Title: Ran, GTP-binding nuclear protein Ran in Drosophila melanogaster [Q9VZ23]

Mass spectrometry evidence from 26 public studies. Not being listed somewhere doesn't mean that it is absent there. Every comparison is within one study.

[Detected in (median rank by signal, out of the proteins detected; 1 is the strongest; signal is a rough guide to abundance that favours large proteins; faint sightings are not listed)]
- preblastoderm embryo extract	rank 44 of 2500 (1 study)
- S2R+ cells	rank 98 of 4200 (1 study)
- embryo	rank 80 of 1600 (1 study)
- S2 cells (Drosophila melanogaster with Cricket paralysis virus)	rank 110 of 1400 (1 study)
- S2 cells	rank 120 of 1400 (1 study)
- testis	rank 250 of 5700 (1 study)
- prepupa	rank 510 of 6900 (1 study)
- head	rank 420 of 4600 (4 studies, 270 to 590)
- larva	rank 590 of 5100 (2 studies, 140 to 1000)
- whole body	rank 680 of 3100 (3 studies, 450 to 1000)
- midgut	rank 530 of 1400 (3 studies, 240 to 830)
- trachea	rank 380 of 700 (1 study)
- male accessory gland	rank 700 of 1500 (1 study)
- flight muscle	rank 920 of 2200 (1 study)
- female reproductive tract	rank 970 of 1700 (1 study)

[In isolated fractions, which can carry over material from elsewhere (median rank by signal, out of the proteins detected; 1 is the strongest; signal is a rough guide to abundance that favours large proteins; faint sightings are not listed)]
- ovarian somatic cells, chromatin	rank 24 of 690 (1 study)
- L2-4 cells, chromatin	rank 79 of 3400 (1 study)
- L2-4 cells, soluble nuclear extract	rank 89 of 3800 (1 study)
- L2-4 cells, cytoplasm	rank 120 of 3300 (1 study)
- L2-4 cells, final pellet	rank 130 of 3300 (1 study)
- L2-4 cells, membranes	rank 160 of 3900 (1 study)
- embryo, nucleus	rank 160 of 3600 (1 study)
- Kc167 cells, nucleus	rank 220 of 3600 (1 study)
- embryo, nuclear matrix	rank 190 of 1300 (1 study)
- brain, mitochondria	rank 340 of 2000 (1 study)
- S2 cells, lipid droplets	rank 1200 of 4100 (1 study)

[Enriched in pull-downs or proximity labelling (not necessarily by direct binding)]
- UV crosslinked vs non-crosslinked — oligo-dT polyA+ RNA pull-downs from Drosophila S2 cells — 6.6x (n=3)
- formaldehyde crosslinked vs non-crosslinked — oligo-dT polyA+ RNA pull-downs from Drosophila S2 cells — 17x (n=3)